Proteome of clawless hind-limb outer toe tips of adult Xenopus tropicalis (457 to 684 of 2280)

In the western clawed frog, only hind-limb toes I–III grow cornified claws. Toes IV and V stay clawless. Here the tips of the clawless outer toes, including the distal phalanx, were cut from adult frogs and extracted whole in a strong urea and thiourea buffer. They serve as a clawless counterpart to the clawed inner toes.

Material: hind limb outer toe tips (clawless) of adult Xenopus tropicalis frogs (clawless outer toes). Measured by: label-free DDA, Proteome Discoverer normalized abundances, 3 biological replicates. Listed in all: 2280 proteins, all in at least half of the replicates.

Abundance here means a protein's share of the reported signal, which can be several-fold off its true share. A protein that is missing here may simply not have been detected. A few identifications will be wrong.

{"gene_name": "slc25a24", "description": "Mitochondrial adenyl nucleotide antiporter SLC25A24", "share (%)": 0.029}
{"gene_name": "pgpep1l", "description": "ATP synthase subunit O, mitochondrial", "share (%)": 0.029}
{"gene_name": "set", "description": "protein SET", "share (%)": 0.029}
{"gene_name": "canx", "description": "Calnexin", "share (%)": 0.029}
{"gene_name": "hadhb", "description": "Hydroxyacyl-CoA dehydrogenase trifunctional multienzyme complex subunit beta", "share (%)": 0.028}
{"gene_name": "ogdh", "description": "oxoglutarate dehydrogenase (succinyl-transferring)", "share (%)": 0.028}
{"gene_name": "rpl26", "description": "60S ribosomal protein L26-like 1", "share (%)": 0.028}
{"gene_name": "mfap2", "description": "Microfibril associated protein 2", "share (%)": 0.028}
{"gene_name": "idh1", "description": "Isocitrate dehydrogenase", "share (%)": 0.028}
{"gene_name": "XENTR_v90030200mg", "description": "Collagen alpha-1(XXVIII) chain", "share (%)": 0.028}
{"gene_name": "fbn2", "description": "Fibrillin 2 (congenital contractural arachnodactyly)", "share (%)": 0.028}
{"gene_name": "atp5f1c", "description": "ATP synthase subunit gamma", "share (%)": 0.028}
{"gene_name": "dynll1", "description": "Dynein light chain", "share (%)": 0.028}
{"gene_name": "LOC734128", "description": "LOC734128 protein", "share (%)": 0.028}
{"gene_name": "rpl11", "description": "60S ribosomal protein L11", "share (%)": 0.027}
{"gene_name": "ybx1", "description": "Nuclease-sensitive element-binding protein 1", "share (%)": 0.027}
{"gene_name": "aldh6a1", "description": "Aldehyde dehydrogenase 6 family member A1", "share (%)": 0.027}
{"gene_name": "LOC101731692", "description": "Uncharacterized protein LOC101731692 isoform X1", "share (%)": 0.027}
{"gene_name": "sept2-B", "description": "Septin-2B", "share (%)": 0.027}
{"gene_name": "anxa3", "description": "Annexin", "share (%)": 0.027}
{"gene_name": "rps15a", "description": "40S ribosomal protein S15a", "share (%)": 0.027}
{"gene_name": "psmd11", "description": "26S proteasome non-ATPase regulatory subunit 11", "share (%)": 0.027}
{"gene_name": "mgc69473", "description": "Uncharacterized protein LOC407914", "share (%)": 0.027}
{"gene_name": "ddt", "description": "D-dopachrome decarboxylase", "share (%)": 0.027}
{"gene_name": "scml4", "description": "40S ribosomal protein S20", "share (%)": 0.027}
{"gene_name": "pdia6", "description": "Protein disulfide-isomerase A6", "share (%)": 0.027}
{"gene_name": "LOC100496020", "description": "Scinderin", "share (%)": 0.027}
{"gene_name": "rpl14", "description": "60S ribosomal protein L14", "share (%)": 0.027}
{"gene_name": "XB5873751", "description": "LOC100127826 protein", "share (%)": 0.027}
{"gene_name": "cbr1.2", "description": "carbonyl reductase (NADPH)", "share (%)": 0.027}
{"gene_name": "snu13", "description": "NHP2-like protein 1", "share (%)": 0.027}
{"gene_name": "col9a1", "description": "Collagen, type IX, alpha 1", "share (%)": 0.027}
{"gene_name": "rpl31", "description": "60S ribosomal protein L31", "share (%)": 0.027}
{"gene_name": "akr1b1", "description": "Aldo-keto reductase family 1, member B1 (aldose reductase)", "share (%)": 0.027}
{"gene_name": "idh3a", "description": "Isocitrate dehydrogenase", "share (%)": 0.026}
{"gene_name": "gpx1", "description": "Glutathione peroxidase", "share (%)": 0.026}
{"gene_name": "psma5", "description": "Proteasome subunit alpha type", "share (%)": 0.026}
{"gene_name": "ckap4", "description": "Cytoskeleton-associated protein 4", "share (%)": 0.026}
{"gene_name": "akr1a1", "description": "Aldo-keto reductase family 1 member A1", "share (%)": 0.026}
{"gene_name": "ctnna1", "description": "Catenin alpha-1", "share (%)": 0.026}
{"gene_name": "A0A803K6C5", "description": "Proteasome subunit alpha type-1", "share (%)": 0.026}
{"gene_name": "c9-prov", "description": "Complement component C9", "share (%)": 0.026}
{"gene_name": "actr2", "description": "Actin-related protein 2", "share (%)": 0.026}
{"gene_name": "sars1", "description": "serine--tRNA ligase", "share (%)": 0.026}
{"gene_name": "psma2", "description": "Proteasome subunit alpha type", "share (%)": 0.026}
{"gene_name": "uchl1", "description": "Ubiquitin carboxyl-terminal hydrolase", "share (%)": 0.026}
{"gene_name": "rps13", "description": "40S ribosomal protein S13", "share (%)": 0.026}
{"gene_name": "LOC100488698", "description": "histone H1B-like", "share (%)": 0.026}
{"gene_name": "LOC116408727", "description": "Uncharacterized protein LOC116408727", "share (%)": 0.026}
{"gene_name": "eif3a", "description": "Eukaryotic translation initiation factor 3 subunit A", "share (%)": 0.026}
{"gene_name": "rps16", "description": "40S ribosomal protein S16", "share (%)": 0.026}
{"gene_name": "npm1", "description": "Nucleophosmin", "share (%)": 0.026}
{"gene_name": "atic", "description": "Bifunctional purine biosynthesis protein ATIC", "share (%)": 0.026}
{"gene_name": "slc25a5", "description": "ADP/ATP translocase", "share (%)": 0.025}
{"gene_name": "rpl19", "description": "Ribosomal protein L19", "share (%)": 0.025}
{"gene_name": "pls1", "description": "LOC100170476 protein", "share (%)": 0.025}
{"gene_name": "sparc", "description": "SPARC", "share (%)": 0.025}
{"gene_name": "gls", "description": "glutaminase", "share (%)": 0.025}
{"gene_name": "atp5pd", "description": "ATP synthase subunit d, mitochondrial", "share (%)": 0.025}
{"gene_name": "col3a1", "description": "Collagen, type III, alpha 1 (Ehlers-Danlos syndrome type IV, autosomal dominant)", "share (%)": 0.025}
{"gene_name": "pcbp3", "description": "Novel protein similar to poly(RC) binding protein 2", "share (%)": 0.025}
{"gene_name": "pzp", "description": "Pzp protein", "share (%)": 0.025}
{"gene_name": "rpl10a", "description": "Ribosomal protein", "share (%)": 0.025}
{"gene_name": "ktn1", "description": "Kinectin 1", "share (%)": 0.025}
{"gene_name": "hnrnph1", "description": "Heterogeneous nuclear ribonucleoprotein H1", "share (%)": 0.025}
{"gene_name": "psmb3", "description": "Proteasome subunit beta", "share (%)": 0.025}
{"gene_name": "atp1b3", "description": "Sodium/potassium-transporting ATPase subunit beta", "share (%)": 0.024}
{"gene_name": "myof.1", "description": "Myoferlin, gene 1", "share (%)": 0.024}
{"gene_name": "rpl27", "description": "60S ribosomal protein L27", "share (%)": 0.024}
{"gene_name": "khsrp", "description": "KH-type splicing regulatory protein", "share (%)": 0.024}
{"gene_name": "npepl1", "description": "aminopeptidase like 1", "share (%)": 0.024}
{"gene_name": "sfpq", "description": "Splicing factor proline and glutamine-rich", "share (%)": 0.024}
{"gene_name": "rps23", "description": "40S ribosomal protein S23", "share (%)": 0.024}
{"gene_name": "nap1l1", "description": "Nucleosome assembly protein 1-like 1", "share (%)": 0.024}
{"gene_name": "ctsl", "description": "Cathepsin L", "share (%)": 0.024}
{"gene_name": "psmc1", "description": "26S protease regulatory subunit 4", "share (%)": 0.024}
{"gene_name": "rps19", "description": "40S ribosomal protein S19", "share (%)": 0.024}
{"gene_name": "rps21", "description": "Small ribosomal subunit protein eS21", "share (%)": 0.024}
{"gene_name": "klhl32", "description": "ARP1 actin-related protein 1 homolog A", "share (%)": 0.024}
{"gene_name": "aars1", "description": "Alanine--tRNA ligase", "share (%)": 0.024}
{"gene_name": "LOC116410828", "description": "whey acidic protein-like", "share (%)": 0.024}
{"gene_name": "dctn2", "description": "Dynactin subunit 2", "share (%)": 0.024}
{"gene_name": "fbn3", "description": "Fibrillin 3", "share (%)": 0.024}
{"gene_name": "P84387", "description": "Antimicrobial peptide 1", "share (%)": 0.023}
{"gene_name": "rps11", "description": "40S ribosomal protein S11", "share (%)": 0.023}
{"gene_name": "scel", "description": "sciellin isoform X6", "share (%)": 0.023}
{"gene_name": "ethe1", "description": "Ethylmalonic encephalopathy 1", "share (%)": 0.023}
{"gene_name": "ak2", "description": "Adenylate kinase 2, mitochondrial", "share (%)": 0.023}
{"gene_name": "lcp1", "description": "LCP1 lymphocyte cytosolic protein 1", "share (%)": 0.023}
{"gene_name": "cox5b.1", "description": "Cytochrome C oxidase subunit Vb, gene 1", "share (%)": 0.023}
{"gene_name": "cluh", "description": "Clustered mitochondria protein homolog", "share (%)": 0.023}
{"gene_name": "copb1", "description": "Coatomer subunit beta", "share (%)": 0.023}
{"gene_name": "psmd1", "description": "26S proteasome non-ATPase regulatory subunit 1", "share (%)": 0.023}
{"gene_name": "cth", "description": "Cystathionine gamma-lyase", "share (%)": 0.023}
{"gene_name": "anp32e", "description": "Acidic nuclear phosphoprotein 32 family member E", "share (%)": 0.023}
{"gene_name": "arpc1a", "description": "Actin-related protein 2/3 complex subunit", "share (%)": 0.023}
{"gene_name": "psma3", "description": "Proteasome subunit alpha type", "share (%)": 0.023}
{"gene_name": "rab7a", "description": "RAB7A, member RAS oncogene family", "share (%)": 0.023}
{"gene_name": "abhd14b", "description": "Abhydrolase domain-containing 14B", "share (%)": 0.023}
{"gene_name": "LOC101732696", "description": "xenoxin-1 isoform X1", "share (%)": 0.023}
{"gene_name": "ctsb", "description": "Cathepsin B", "share (%)": 0.023}
{"gene_name": "LOC100498581", "description": "apoptosis-inducing factor 3", "share (%)": 0.023}
{"gene_name": "tubb4", "description": "Elongation factor Tu", "share (%)": 0.023}
{"gene_name": "acat1", "description": "Acetyl-CoA acetyltransferase, mitochondrial", "share (%)": 0.023}
{"gene_name": "hnrnpdl", "description": "Heterogeneous nuclear ribonucleoprotein D-like", "share (%)": 0.023}
{"gene_name": "nmral1", "description": "NmrA-like family domain containing 1", "share (%)": 0.022}
{"gene_name": "prp19", "description": "Pre-mRNA-processing factor 19", "share (%)": 0.022}
{"gene_name": "ndufs1", "description": "NADH-ubiquinone oxidoreductase 75 kDa subunit, mitochondrial", "share (%)": 0.022}
{"gene_name": "pnp", "description": "Purine nucleoside phosphorylase", "share (%)": 0.022}
{"gene_name": "rpl32", "description": "Provisional ortholog of ribosomal protein L32", "share (%)": 0.022}
{"gene_name": "eprs1", "description": "bifunctional glutamate/proline--tRNA ligase isoform X2", "share (%)": 0.022}
{"gene_name": "gsk3a", "description": "ADP-ribosylation factor", "share (%)": 0.022}
{"gene_name": "lrg1", "description": "Leucine-rich alpha-2-glycoprotein 1", "share (%)": 0.022}
{"gene_name": "dpt", "description": "Dermatopontin", "share (%)": 0.022}
{"gene_name": "etf1", "description": "Eukaryotic peptide chain release factor subunit 1", "share (%)": 0.022}
{"gene_name": "dlat", "description": "Acetyltransferase component of pyruvate dehydrogenase complex", "share (%)": 0.022}
{"gene_name": "edc4", "description": "Enhancer of mRNA-decapping protein 4", "share (%)": 0.022}
{"gene_name": "fkbp10", "description": "peptidylprolyl isomerase", "share (%)": 0.022}
{"gene_name": "alad", "description": "Delta-aminolevulinic acid dehydratase", "share (%)": 0.022}
{"gene_name": "gpx4", "description": "Glutathione peroxidase", "share (%)": 0.022}
{"gene_name": "tcf3", "description": "UV excision repair protein RAD23", "share (%)": 0.022}
{"gene_name": "mthfd1", "description": "C-1-tetrahydrofolate synthase, cytoplasmic", "share (%)": 0.022}
{"gene_name": "suclg1", "description": "Succinate--CoA ligase", "share (%)": 0.021}
{"gene_name": "psmc5", "description": "Proteasome 26S subunit, ATPase 5", "share (%)": 0.021}
{"gene_name": "LOC105948563", "description": "Uncharacterized protein LOC105948563", "share (%)": 0.021}
{"gene_name": "cdc42", "description": "Cell division control protein 42 homolog", "share (%)": 0.021}
{"gene_name": "acta1", "description": "Actin, alpha 1, skeletal muscle", "share (%)": 0.021}
{"gene_name": "sod2", "description": "Superoxide dismutase", "share (%)": 0.021}
{"gene_name": "ptmap12", "description": "Novel protein similar to prothymosin, alpha", "share (%)": 0.021}
{"gene_name": "tpm4", "description": "tropomyosin alpha-4 chain isoform X4", "share (%)": 0.021}
{"gene_name": "ppp1r7", "description": "Protein phosphatase 1 regulatory subunit 7", "share (%)": 0.021}
{"gene_name": "rps24", "description": "40S ribosomal protein S24", "share (%)": 0.021}
{"gene_name": "acan", "description": "aggrecan core protein isoform X2", "share (%)": 0.021}
{"gene_name": "snrpa", "description": "U1 small nuclear ribonucleoprotein A", "share (%)": 0.021}
{"gene_name": "nudc", "description": "Nuclear migration protein nudC", "share (%)": 0.021}
{"gene_name": "tuba1c", "description": "Tubulin alpha chain", "share (%)": 0.021}
{"gene_name": "LOC116406950", "description": "Uncharacterized protein LOC116406950", "share (%)": 0.021}
{"gene_name": "rpl34", "description": "60S ribosomal protein L34", "share (%)": 0.021}
{"gene_name": "cat.3", "description": "Catalase", "share (%)": 0.021}
{"gene_name": "krt78.3", "description": "Keratin 78, gene 4", "share (%)": 0.02}
{"gene_name": "eif2s1", "description": "Eukaryotic translation initiation factor 2 subunit 1", "share (%)": 0.02}
{"gene_name": "tpm3", "description": "Tropomyosin 3", "share (%)": 0.02}
{"gene_name": "gnb1", "description": "Guanine nucleotide binding protein (G protein), beta polypeptide 2", "share (%)": 0.02}
{"gene_name": "rpl22", "description": "60S ribosomal protein L22", "share (%)": 0.02}
{"gene_name": "XENTR_v90029495mg", "description": "von Willebrand factor A domain containing 5A", "share (%)": 0.02}
{"gene_name": "LOC116406949", "description": "S_100 domain-containing protein", "share (%)": 0.02}
{"gene_name": "f13a1", "description": "Coagulation factor XIII, A1 polypeptide", "share (%)": 0.02}
{"gene_name": "pygm", "description": "Alpha-1,4 glucan phosphorylase", "share (%)": 0.02}
{"gene_name": "ppp1cc", "description": "Serine/threonine-protein phosphatase PP1-gamma catalytic subunit", "share (%)": 0.02}
{"gene_name": "nutf2", "description": "Nuclear transport factor 2", "share (%)": 0.02}
{"gene_name": "hint1", "description": "Histidine triad nucleotide-binding protein 1", "share (%)": 0.02}
{"gene_name": "psmb1", "description": "Proteasome subunit beta", "share (%)": 0.02}
{"gene_name": "hpgds", "description": "Hematopoietic Prostaglandin D synthase", "share (%)": 0.02}
{"gene_name": "thbs3", "description": "Thrombospondin 3", "share (%)": 0.02}
{"gene_name": "lamc2", "description": "Laminin subunit gamma-2", "share (%)": 0.02}
{"gene_name": "A2SZ59", "description": "Fascin", "share (%)": 0.019}
{"gene_name": "psma7", "description": "Proteasome subunit alpha type", "share (%)": 0.019}
{"gene_name": "h2ax", "description": "Histone H2A", "share (%)": 0.019}
{"gene_name": "LOC549444", "description": "60S ribosomal protein L18a", "share (%)": 0.019}
{"gene_name": "col9a2", "description": "LOC100036633 protein", "share (%)": 0.019}
{"gene_name": "nqo1", "description": "NAD(P)H dehydrogenase, quinone 1", "share (%)": 0.019}
{"gene_name": "hars2", "description": "histidine--tRNA ligase", "share (%)": 0.019}
{"gene_name": "fubp1", "description": "Far upstream element-binding protein 1", "share (%)": 0.019}
{"gene_name": "pgrmc1", "description": "Progesterone receptor membrane component 1", "share (%)": 0.019}
{"gene_name": "col5a3", "description": "Collagen, type V, alpha 3", "share (%)": 0.019}
{"gene_name": "rcn3", "description": "Reticulocalbin 3", "share (%)": 0.019}
{"gene_name": "ppp2r1b", "description": "Protein phosphatase 2 regulatory subunit A, beta", "share (%)": 0.019}
{"gene_name": "niban2", "description": "LOC100145245 protein", "share (%)": 0.019}
{"gene_name": "sub1", "description": "Activated RNA polymerase II transcriptional coactivator p15", "share (%)": 0.019}
{"gene_name": "serpina3", "description": "Serine (Or cysteine) proteinase inhibitor, clade A (Alpha-1 antiproteinase, antitrypsin), member 1", "share (%)": 0.019}
{"gene_name": "erp44", "description": "Endoplasmic reticulum resident protein 44", "share (%)": 0.019}
{"gene_name": "sec13", "description": "Protein SEC13 homolog", "share (%)": 0.019}
{"gene_name": "muc19", "description": "mucin-19", "share (%)": 0.018}
{"gene_name": "esd", "description": "S-formylglutathione hydrolase", "share (%)": 0.018}
{"gene_name": "trim69.1", "description": "Tripartite motif-containing 69, gene 1", "share (%)": 0.018}
{"gene_name": "cotl1", "description": "Coactosin-like 1", "share (%)": 0.018}
{"gene_name": "acadm", "description": "Medium-chain specific acyl-CoA dehydrogenase, mitochondrial", "share (%)": 0.018}
{"gene_name": "LOC116406892", "description": "protein PELPK1-like isoform X2", "share (%)": 0.018}
{"gene_name": "anp32a", "description": "Acidic (Leucine-rich) nuclear phosphoprotein 32 family, member B", "share (%)": 0.018}
{"gene_name": "A0A803JX05", "description": "Heterogeneous nuclear ribonucleoprotein A0", "share (%)": 0.018}
{"gene_name": "farsb", "description": "Phenylalanine--tRNA ligase beta subunit", "share (%)": 0.018}
{"gene_name": "marveld3", "description": "Enoyl-CoA hydratase, short chain, 1, mitochondrial", "share (%)": 0.018}
{"gene_name": "coro7", "description": "Coronin", "share (%)": 0.018}
{"gene_name": "cnp", "description": "2',3'-cyclic-nucleotide 3'-phosphodiesterase", "share (%)": 0.018}
{"gene_name": "tbp", "description": "Thioredoxin domain-containing protein 12", "share (%)": 0.018}
{"gene_name": "hyou1", "description": "hypoxia up-regulated protein 1 isoform X2", "share (%)": 0.018}
{"gene_name": "atl3", "description": "Atlastin GTPase 3", "share (%)": 0.017}
{"gene_name": "LOC101731543", "description": "Uncharacterized protein LOC101731543 isoform X1", "share (%)": 0.017}
{"gene_name": "rpn2", "description": "Dolichyl-diphosphooligosaccharide--protein glycosyltransferase subunit 2", "share (%)": 0.017}
{"gene_name": "a2m", "description": "A2m protein", "share (%)": 0.017}
{"gene_name": "nid2", "description": "nidogen-2 isoform X1", "share (%)": 0.017}
{"gene_name": "etfa", "description": "Electron transfer flavoprotein subunit alpha", "share (%)": 0.017}
{"gene_name": "hibadh", "description": "3-hydroxyisobutyrate dehydrogenase", "share (%)": 0.017}
{"gene_name": "adh1b", "description": "Alcohol dehydrogenase 1B", "share (%)": 0.017}
{"gene_name": "anxa1.3", "description": "Annexin", "share (%)": 0.017}
{"gene_name": "eif2s3", "description": "protein-synthesizing GTPase", "share (%)": 0.017}
{"gene_name": "eif6", "description": "Eukaryotic translation initiation factor 6", "share (%)": 0.017}
{"gene_name": "fkbp9", "description": "peptidylprolyl isomerase", "share (%)": 0.017}
{"gene_name": "ppa2", "description": "inorganic diphosphatase", "share (%)": 0.017}
{"gene_name": "cmpk1", "description": "UMP-CMP kinase", "share (%)": 0.017}
{"gene_name": "ruvbl1", "description": "RuvB-like helicase", "share (%)": 0.017}
{"gene_name": "ilf2", "description": "Interleukin enhancer-binding factor 2 homolog", "share (%)": 0.017}
{"gene_name": "hpx", "description": "Hemopexin", "share (%)": 0.017}
{"gene_name": "lrp1", "description": "LDL receptor-related protein 1", "share (%)": 0.017}
{"gene_name": "fbp1", "description": "fructose-bisphosphatase", "share (%)": 0.017}
{"gene_name": "nsf", "description": "Vesicle-fusing ATPase", "share (%)": 0.017}
{"gene_name": "ap2b1", "description": "AP complex subunit beta", "share (%)": 0.017}
{"gene_name": "abi3bp", "description": "target of Nesh-SH3 isoform X14", "share (%)": 0.017}
{"gene_name": "gsr", "description": "Glutathione reductase", "share (%)": 0.017}
{"gene_name": "gpd1l", "description": "Glycerol-3-phosphate dehydrogenase 1-like protein", "share (%)": 0.017}
{"gene_name": "ssr1", "description": "Translocon-associated protein subunit alpha", "share (%)": 0.017}
{"gene_name": "rab10", "description": "RAB10, member RAS oncogene family", "share (%)": 0.017}
{"gene_name": "rock1", "description": "non-specific serine/threonine protein kinase", "share (%)": 0.017}
{"gene_name": "glo1", "description": "Lactoylglutathione lyase", "share (%)": 0.017}
{"gene_name": "nnt", "description": "proton-translocating NAD(P)(+) transhydrogenase", "share (%)": 0.017}
{"gene_name": "rps10", "description": "Ribosomal protein S10", "share (%)": 0.016}
{"gene_name": "psmd13", "description": "26S proteasome non-ATPase regulatory subunit 13", "share (%)": 0.016}
{"gene_name": "tagln", "description": "Transgelin", "share (%)": 0.016}
{"gene_name": "ptbp1", "description": "Polypyrimidine tract-binding protein 1", "share (%)": 0.016}
{"gene_name": "myh13", "description": "Myosin, heavy chain 13, skeletal muscle", "share (%)": 0.016}
{"gene_name": "rac1", "description": "Rac family small GTPase 1", "share (%)": 0.016}
{"gene_name": "rab27a", "description": "small monomeric GTPase", "share (%)": 0.016}
{"gene_name": "psmd14", "description": "26S proteasome non-ATPase regulatory subunit 14", "share (%)": 0.016}
{"gene_name": "nans", "description": "N-acetylneuraminate synthase", "share (%)": 0.016}
{"gene_name": "eif3h", "description": "Eukaryotic translation initiation factor 3 subunit H", "share (%)": 0.016}
{"gene_name": "khdrbs1", "description": "KH domain-containing, RNA-binding, signal transduction-associated protein 1 isoform X2", "share (%)": 0.016}
{"gene_name": "copa", "description": "Coatomer subunit alpha", "share (%)": 0.016}
{"gene_name": "LOC100485665", "description": "LOW QUALITY PROTEIN: uncharacterized protein LOC100485665", "share (%)": 0.016}